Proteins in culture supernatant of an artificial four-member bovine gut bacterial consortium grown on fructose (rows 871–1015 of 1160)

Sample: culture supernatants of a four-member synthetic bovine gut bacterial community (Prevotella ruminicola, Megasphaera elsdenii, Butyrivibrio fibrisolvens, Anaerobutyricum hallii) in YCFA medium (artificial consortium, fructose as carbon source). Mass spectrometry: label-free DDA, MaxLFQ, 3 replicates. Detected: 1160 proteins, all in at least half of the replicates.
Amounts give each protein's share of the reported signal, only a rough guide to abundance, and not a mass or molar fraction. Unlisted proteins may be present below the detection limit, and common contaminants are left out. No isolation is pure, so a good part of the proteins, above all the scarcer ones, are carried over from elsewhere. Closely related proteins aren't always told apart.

SHH46020.1 (homocysteine S-methyltransferase) from Butyrivibrio fibrisolvens: 140 ppm, detected in 2 of 3; AVO74953.1 (DUF3298 domain-containing protein) from Megasphaera elsdenii: 140 ppm, detected in 2 of 3; AVO74131.1 (ferritin) from Megasphaera elsdenii: 140 ppm, detected in 2 of 3; WP_013063423.1 (glycoside hydrolase family 97 protein) from Prevotella ruminicola: 140 ppm; SHI47381.1 (carbamoyl-phosphate synthase large subunit) from Butyrivibrio fibrisolvens: 140 ppm; WP_074683885.1 (hypothetical protein) from Prevotella ruminicola: 140 ppm, detected in 2 of 3; SHI20726.1 (ribosomal protein L11 methyltransferase) from Butyrivibrio fibrisolvens: 140 ppm, detected in 2 of 3; WP_041386050.1 (glycosyl hydrolase) from Prevotella ruminicola: 140 ppm; SHI88663.1 (UDP-2-acetamido-2,6-beta-L-arabino-hexul-4-ose reductase) from Butyrivibrio fibrisolvens: 140 ppm; WP_013063311.1 (fumarylacetoacetate hydrolase family protein): 140 ppm, detected in 2 of 3; SHI80579.1 (phosphoserine phosphatase) from Butyrivibrio fibrisolvens: 140 ppm, detected in 2 of 3; WP_013063088.1 (ribosome-associated translation inhibitor RaiA): 140 ppm, detected in 2 of 3; SHI29587.1 (5'-nucleotidase /3'-nucleotidase /exopolyphosphatase) from Butyrivibrio fibrisolvens: 140 ppm, detected in 2 of 3; SHH13877.1 (Protein of unknown function) from Butyrivibrio fibrisolvens: 140 ppm, detected in 2 of 3; SHH68480.1 (galactokinase) from Butyrivibrio fibrisolvens: 140 ppm.
WP_013064982.1 (pyruvate kinase) from Prevotella ruminicola: 130 ppm; SHH47765.1 (fused signal recognition particle receptor) from Butyrivibrio fibrisolvens: 130 ppm, detected in 2 of 3; WP_013065551.1 (pyridoxal 5'-phosphate synthase lyase subunit PdxS) from Prevotella ruminicola: 130 ppm, detected in 2 of 3; WP_013065465.1 (ribonuclease Y): 130 ppm, detected in 2 of 3; AVO73850.1 (universal stress protein) from Megasphaera elsdenii: 130 ppm, detected in 2 of 3; WP_080517211.1 (DUF5115 domain-containing protein) from Prevotella ruminicola: 130 ppm, detected in 2 of 3; SHI47034.1 (arabinogalactan oligomer / maltooligosaccharide transport system permease protein) from Butyrivibrio fibrisolvens: 130 ppm; SHH13428.1 (flotillin) from Butyrivibrio fibrisolvens: 130 ppm; WP_013065686.1 (aspartate-semialdehyde dehydrogenase): 130 ppm, detected in 2 of 3; SHI60124.1 (23S rRNA (uracil-5-)-methyltransferase RumA) from Butyrivibrio fibrisolvens: 130 ppm, detected in 2 of 3; WP_013065574.1 (acetate kinase) from Prevotella ruminicola: 130 ppm; WP_041386185.1 (hypothetical protein) from Prevotella ruminicola: 130 ppm; SHH88049.1 (diguanylate cyclase (GGDEF) domain-containing protein) from Butyrivibrio fibrisolvens: 130 ppm; AVO74450.1 (DNA-directed RNA polymerase subunit alpha) from Megasphaera elsdenii: 130 ppm, detected in 2 of 3; SHH45713.1 (Multidrug efflux pump subunit AcrA (membrane-fusion protein)) from Butyrivibrio fibrisolvens: 130 ppm.
SHH13764.1 (Thioredoxin reductase) from Butyrivibrio fibrisolvens: 130 ppm; SHI93465.1 (ABC-type glycerol-3-phosphate transport system, substrate-binding protein) from Butyrivibrio fibrisolvens: 130 ppm; SHH94044.1 (probable phosphoglycerate mutase) from Butyrivibrio fibrisolvens: 130 ppm, detected in 2 of 3; WP_013064246.1 (50S ribosomal protein L3): 130 ppm; WP_049769218.1 (T9SS type A sorting domain-containing protein): 130 ppm, detected in 2 of 3; SHI59465.1 (Uncharacterized conserved protein YloU, alkaline shock protein (Asp23) family) from Butyrivibrio fibrisolvens: 130 ppm; WP_013065668.1 (5-(carboxyamino)imidazole ribonucleotide mutase): 130 ppm; WP_013064086.1 (pseudouridine synthase): 130 ppm; SHJ03085.1 (altronate hydrolase) from Butyrivibrio fibrisolvens: 130 ppm; AVO73943.1 (pyruvate:ferredoxin (flavodoxin) oxidoreductase) from Megasphaera elsdenii: 130 ppm; WP_041386167.1 (RagB/SusD family nutrient uptake outer membrane protein) from Prevotella ruminicola: 130 ppm, detected in 2 of 3; SHI26106.1 (hypothetical protein SAMN02745229_02526) from Butyrivibrio fibrisolvens: 130 ppm, detected in 2 of 3; WP_033150082.1 (DUF4301 family protein): 130 ppm; AVO74338.1 (adenylosuccinate lyase) from Megasphaera elsdenii: 120 ppm; WP_013063729.1 (glycoside hydrolase family 2 protein) from Prevotella ruminicola: 120 ppm, detected in 2 of 3.
WP_041386292.1 (acetyl-CoA carboxylase) from Prevotella ruminicola: 120 ppm; WP_013063866.1 (glycine--tRNA ligase): 120 ppm; AVO74755.1 (hypothetical protein C6362_07345) from Megasphaera elsdenii: 120 ppm, detected in 2 of 3; SHI44098.1 (4-diphosphocytidyl-2-C-methyl-D-erythritol kinase) from Butyrivibrio fibrisolvens: 120 ppm, detected in 2 of 3; AVO73884.1 (glucose-6-phosphate isomerase) from Megasphaera elsdenii: 120 ppm, detected in 2 of 3; AVO75467.1 (phosphomethylpyrimidine synthase ThiC) from Megasphaera elsdenii: 120 ppm, detected in 2 of 3; SHH54030.1 (cell division protein FtsZ) from Butyrivibrio fibrisolvens: 120 ppm; SHI36567.1 (Regulator of protease activity HflC, stomatin/prohibitin superfamily) from Butyrivibrio fibrisolvens: 120 ppm; SHI66880.1 (Methyltransferase domain-containing protein) from Butyrivibrio fibrisolvens: 120 ppm, detected in 2 of 3; WP_013065074.1 (aspartate--tRNA ligase) from Prevotella ruminicola: 120 ppm; SHI25959.1 (1,4-alpha-glucan branching enzyme) from Butyrivibrio fibrisolvens: 120 ppm; WP_028906567.1 (transcription termination/antitermination protein NusA): 120 ppm; SHI27010.1 (large subunit ribosomal protein L23) from Butyrivibrio fibrisolvens: 120 ppm, detected in 2 of 3; SHI15347.1 (purine-binding chemotaxis protein CheW) from Butyrivibrio fibrisolvens: 120 ppm; SHI93694.1 (hypothetical protein SAMN02745229_03863) from Butyrivibrio fibrisolvens: 120 ppm.
WP_013065219.1 (lipoprotein) from Prevotella ruminicola: 120 ppm; SHH44155.1 (Radical SAM superfamily enzyme, MoaA/NifB/PqqE/SkfB family) from Butyrivibrio fibrisolvens: 120 ppm; SHI24994.1 (DNA-binding transcriptional regulator, ArsR family) from Butyrivibrio fibrisolvens: 120 ppm, detected in 2 of 3; SHH53697.1 (shikimate dehydrogenase) from Butyrivibrio fibrisolvens: 120 ppm; AVO75283.1 (translation elongation factor Ts) from Megasphaera elsdenii: 120 ppm, detected in 2 of 3; SHI53514.1 (F-type H+-transporting ATPase subunit alpha) from Butyrivibrio fibrisolvens: 120 ppm; WP_041386570.1 (threonine--tRNA ligase): 120 ppm; SHI31614.1 (mannose-1-phosphate guanylyltransferase) from Butyrivibrio fibrisolvens: 120 ppm, detected in 2 of 3; SHI42133.1 (oligopeptide transport system substrate-binding protein) from Butyrivibrio fibrisolvens: 120 ppm; SHI84278.1 (shikimate kinase) from Butyrivibrio fibrisolvens: 120 ppm, detected in 2 of 3; WP_013063536.1 (serine acetyltransferase): 120 ppm, detected in 2 of 3; SHI51848.1 (beta-mannosidase) from Butyrivibrio fibrisolvens: 120 ppm; SHI29681.1 (beta-glucosidase) from Butyrivibrio fibrisolvens: 120 ppm; WP_013064055.1 (hypothetical protein) from Prevotella ruminicola: 120 ppm; SHI20474.1 (rod shape-determining protein MreB) from Butyrivibrio fibrisolvens: 120 ppm.
WP_013063335.1 (RagB/SusD family nutrient uptake outer membrane protein) from Prevotella ruminicola: 110 ppm; SHI58236.1 (Polymer-forming protein) from Butyrivibrio fibrisolvens: 110 ppm, detected in 2 of 3; SHH68108.1 (aminotransferase) from Butyrivibrio fibrisolvens: 110 ppm, detected in 2 of 3; SHH85202.1 (fructokinase) from Butyrivibrio fibrisolvens: 110 ppm, detected in 2 of 3; SHI27323.1 (protein of unknown function) from Butyrivibrio fibrisolvens: 110 ppm; SHI46249.1 (glutamine synthetase) from Butyrivibrio fibrisolvens: 110 ppm, detected in 2 of 3; SHI22509.1 (PD-(D/E)XK nuclease superfamily protein) from Butyrivibrio fibrisolvens: 110 ppm; SHI59363.1 (peptide chain release factor 3) from Butyrivibrio fibrisolvens: 110 ppm, detected in 2 of 3; SHI50159.1 (tRNA (guanine-N7-)-methyltransferase) from Butyrivibrio fibrisolvens: 110 ppm, detected in 2 of 3; SHI03632.1 (UDP-N-acetylglucosamine 4-epimerase) from Butyrivibrio fibrisolvens: 110 ppm; AVO73519.1 (molecular chaperone DnaK) from Megasphaera elsdenii: 110 ppm, detected in 2 of 3; SHH46703.1 (Flavorubredoxin) from Butyrivibrio fibrisolvens: 110 ppm, detected in 2 of 3; SHI11792.1 (RNA polymerase primary sigma factor) from Butyrivibrio fibrisolvens: 110 ppm, detected in 2 of 3; WP_013063478.1 (ROK family protein) from Prevotella ruminicola: 110 ppm; SHH88108.1 (Glycosidase) from Butyrivibrio fibrisolvens: 110 ppm.
SHI22963.1 (Holliday junction DNA helicase subunit RuvA) from Butyrivibrio fibrisolvens: 110 ppm; SHH42638.1 (DNA polymerase I) from Butyrivibrio fibrisolvens: 110 ppm, detected in 2 of 3; WP_013065315.1 (F0F1 ATP synthase subunit B): 110 ppm, detected in 2 of 3; WP_013065692.1 (PP2C family protein-serine/threonine phosphatase) from Prevotella ruminicola: 110 ppm; SHI56557.1 (tRNA uridine 5-carboxymethylaminomethyl modification enzyme) from Butyrivibrio fibrisolvens: 110 ppm, detected in 2 of 3; SHI80116.1 (EDD domain protein, DegV family) from Butyrivibrio fibrisolvens: 110 ppm, detected in 2 of 3; SHI89980.1 (SecD/SecF fusion protein) from Butyrivibrio fibrisolvens: 110 ppm; WP_013063811.1 (2-oxoglutarate ferredoxin oxidoreductase subunit gamma): 110 ppm, detected in 2 of 3; WP_013064641.1 (hypothetical protein) from Prevotella ruminicola: 110 ppm; SHI20769.1 (molecular chaperone DnaJ) from Butyrivibrio fibrisolvens: 110 ppm; AVO75593.1 (glycerol kinase) from Megasphaera elsdenii: 110 ppm, detected in 2 of 3; WP_041385475.1 (capsule biosynthesis protein) from Prevotella ruminicola: 110 ppm; SHH89033.1 (3-dehydroquinate synthase) from Butyrivibrio fibrisolvens: 110 ppm; SHI45841.1 (hypothetical protein SAMN02745229_03113) from Butyrivibrio fibrisolvens: 110 ppm; SHI71998.1 (fibro-slime domain-containing protein/pilin isopeptide linkage domain-containing protein) from Butyrivibrio fibrisolvens: 110 ppm.
SHH01657.1 (Uncharacterized protein, UPF0371 family) from Butyrivibrio fibrisolvens: 110 ppm, detected in 2 of 3; WP_013063896.1 (LemA family protein) from Prevotella ruminicola: 110 ppm, detected in 2 of 3; SHI72801.1 (aspartyl aminopeptidase) from Butyrivibrio fibrisolvens: 100 ppm; WP_013063623.1 (acyl-ACP--UDP-N-acetylglucosamine O-acyltransferase): 100 ppm; SHH83840.1 (tryptophan synthase beta chain) from Butyrivibrio fibrisolvens: 100 ppm, detected in 2 of 3; SHI77806.1 (5-methyltetrahydrofolate--homocysteine methyltransferase) from Butyrivibrio fibrisolvens: 100 ppm, detected in 2 of 3; SHH03040.1 (preprotein translocase subunit YajC) from Butyrivibrio fibrisolvens: 100 ppm, detected in 2 of 3; SHI27125.1 (methionyl aminopeptidase) from Butyrivibrio fibrisolvens: 100 ppm, detected in 2 of 3; SHI46203.1 (D-methionine transport system substrate-binding protein) from Butyrivibrio fibrisolvens: 100 ppm, detected in 2 of 3; AVO74509.1 (2,3-bisphosphoglycerate-independent phosphoglycerate mutase) from Megasphaera elsdenii: 100 ppm, detected in 2 of 3; SHI89870.1 (uncharacterized protein SAMN02745229_03801) from Butyrivibrio fibrisolvens: 100 ppm, detected in 2 of 3; SHH94296.1 (guanylate kinase) from Butyrivibrio fibrisolvens: 100 ppm, detected in 2 of 3; WP_013064520.1 (esterase) from Prevotella ruminicola: 100 ppm; WP_013064980.1 (bifunctional 3-deoxy-7-phosphoheptulonate synthase/chorismate mutase type II): 100 ppm, detected in 2 of 3; SHH04490.1 (2-phosphosulfolactate phosphatase) from Butyrivibrio fibrisolvens: 99 ppm.
WP_013063171.1 (NADH-quinone oxidoreductase subunit D) from Prevotella ruminicola: 99 ppm, detected in 2 of 3; SHI11586.1 (transcriptional regulator, TetR family) from Butyrivibrio fibrisolvens: 98 ppm, detected in 2 of 3; SHI59895.1 (transcriptional regulator, ArgR family) from Butyrivibrio fibrisolvens: 98 ppm, detected in 2 of 3; WP_013063464.1 (adenylosuccinate lyase): 97 ppm, detected in 2 of 3; SHJ04655.1 (Transglutaminase-like superfamily protein) from Butyrivibrio fibrisolvens: 97 ppm, detected in 2 of 3; SHH04060.1 (Uncharacterized protein, UPF0160 family) from Butyrivibrio fibrisolvens: 97 ppm, detected in 2 of 3; WP_013063382.1 (hybrid sensor histidine kinase/response regulator): 96 ppm, detected in 2 of 3; SHI13248.1 (HPr Serine kinase C-terminal domain-containing protein) from Butyrivibrio fibrisolvens: 96 ppm, detected in 2 of 3; WP_041385512.1 (hypothetical protein) from Prevotella ruminicola: 95 ppm, detected in 2 of 3; WP_143010881.1 (hypothetical protein): 95 ppm; WP_013065332.1 (DUF4270 domain-containing protein) from Prevotella ruminicola: 95 ppm, detected in 2 of 3; WP_013065348.1 (NADH-quinone oxidoreductase subunit B) from Prevotella ruminicola: 95 ppm, detected in 2 of 3; WP_013063490.1 (hypothetical protein) from Prevotella ruminicola: 94 ppm; SHH66607.1 (Sugar phosphate isomerase/epimerase) from Butyrivibrio fibrisolvens: 94 ppm, detected in 2 of 3; SHI66682.1 (ADP-ribose pyrophosphatase) from Butyrivibrio fibrisolvens: 94 ppm, detected in 2 of 3.
SHI23204.1 (ATP phosphoribosyltransferase) from Butyrivibrio fibrisolvens: 94 ppm, detected in 2 of 3; SHI23211.1 (histidinol dehydrogenase) from Butyrivibrio fibrisolvens: 94 ppm, detected in 2 of 3; SHI29969.1 (Cell wall-associated hydrolase, NlpC family) from Butyrivibrio fibrisolvens: 94 ppm, detected in 2 of 3; WP_013065558.1 (lysine--tRNA ligase) from Prevotella ruminicola: 94 ppm, detected in 2 of 3; WP_013064280.1 (tagaturonate reductase): 94 ppm, detected in 2 of 3; SHI15569.1 (hypothetical protein SAMN02745229_01718) from Butyrivibrio fibrisolvens: 93 ppm, detected in 2 of 3; AVO74211.1 (hydroxyacid dehydrogenase) from Megasphaera elsdenii: 93 ppm, detected in 2 of 3; WP_013065554.1 (arginine--tRNA ligase): 93 ppm, detected in 2 of 3; SHI19981.1 (pectinesterase) from Butyrivibrio fibrisolvens: 93 ppm, detected in 2 of 3; SHH06891.1 (hypothetical protein SAMN02745229_00142) from Butyrivibrio fibrisolvens: 93 ppm.